# Hydantoin racemase (PP_4310) in Pseudomonas putida [Q88EZ0]

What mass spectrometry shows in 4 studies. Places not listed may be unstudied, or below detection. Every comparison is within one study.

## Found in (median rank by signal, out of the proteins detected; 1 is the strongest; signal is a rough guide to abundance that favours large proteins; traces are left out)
• cultured cells — no. 900 of 2000 (4 studies, 690 to 2300)

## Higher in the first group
• CRISPRi of PP_0813, PP_1769, PP_4189 vs control strain — Pseudomonas putida KT2440 isoprenol-producing CRISPRi strains — 4.1x (n=3)
• CRISPRi PP_0368+PP_0751+PP_0812+PP_0815 vs control strain — Pseudomonas putida KT2440 CRISPRi strains engineered for isoprenol production — 1.6x (n=3)
• CRISPRi PP_0368+PP_0751+PP_0813 vs control strain — Pseudomonas putida KT2440 CRISPRi strains engineered for isoprenol production — 1.5x (n=3)
• CRISPRi PP_0368+PP_0751+PP_4189 vs control strain — Pseudomonas putida KT2440 CRISPRi strains engineered for isoprenol production — 1.6x (n=3)
• CRISPRi PP_0368+PP_0812+PP_0813+PP_0815 vs control strain — Pseudomonas putida KT2440 CRISPRi strains engineered for isoprenol production — 1.8x (n=3); this study has 6 more such comparisons

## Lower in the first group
• 0.5 g/L isoprenol vs glucose — Pseudomonas putida KT2440 wild-type cells carrying plasmid pTE518 — 2.5x (n=2)
• 1 g/L isoprenol vs glucose — Pseudomonas putida KT2440 wild-type cells carrying plasmid pTE518 — 4.8x (n=2)
• 2 g/L isoprenol vs glucose — Pseudomonas putida KT2440 wild-type cells carrying plasmid pTE518 — 3.1x (n=2)
• CRISPRi PP_0812+PP_0813+PP_0814 vs control strain — Pseudomonas putida KT2440 CRISPRi strains engineered for isoprenol production — 1.7x (n=3)
• 50 uM PQQ vs DMSO, start-phase culture — Pseudomonas putida KT2440 cells — 1.8x (n=4)